Sugar transport protein 13 (STP13), Arabidopsis thaliana

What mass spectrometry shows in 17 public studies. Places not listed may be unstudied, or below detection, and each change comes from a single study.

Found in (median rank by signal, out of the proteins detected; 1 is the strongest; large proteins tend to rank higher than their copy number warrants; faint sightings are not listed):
* shoot [rank 1700 of 6100 (2 studies, 780 to 2700)]
* root [rank 2400 of 7100 (4 studies, 2000 to 3400)]
* cultured cells [rank 1800 of 3500 (3 studies, 1400 to 2500)]
* whole plant [rank 2400 of 4600 (1 study)]
* seedling [rank 2500 of 4400 (2 studies, 2300 to 2700)]

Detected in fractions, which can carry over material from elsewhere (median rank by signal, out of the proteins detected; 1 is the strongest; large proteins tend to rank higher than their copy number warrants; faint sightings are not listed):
* cultured cells, clathrin-coated vesicles [rank 870 of 3400 (1 study)]
* root, plasma membrane [rank 1100 of 4800 (1 study)]

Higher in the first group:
* leaves of mature rosette of Arabidopsis thaliana; ciaf1-1 mutant vs wild type Col-0: 1.6-fold (n=2)
* leaves of 28-day-old Arabidopsis thaliana plants; pNHP1 line vs wild type: 22-fold (n=3)
* leaves of 28-day-old Arabidopsis thaliana plants; pNHP2 line vs wild type: 30-fold (n=3)
* 12-day-old Arabidopsis thaliana seedlings; snap33-1 mutant vs wild type: 5.3-fold (n=3)
* whole Arabidopsis thaliana plants; var1-1 mutant vs wild type, under cold stress at 12 °C: 6.5-fold (n=3)

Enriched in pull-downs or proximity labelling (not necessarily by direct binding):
* streptavidin pull-downs from biotin-treated rhm1-1 mutant seedlings expressing TurboID-YFP-LTI6b vs streptavidin pull-downs from biotin-treated rhm1-1 mutant seedlings without TurboID construct; TurboID-YFP-LTI6b pull-down vs untagged rhm1-1 background: quantified only in LTI6b in rhm1-1 (n=3)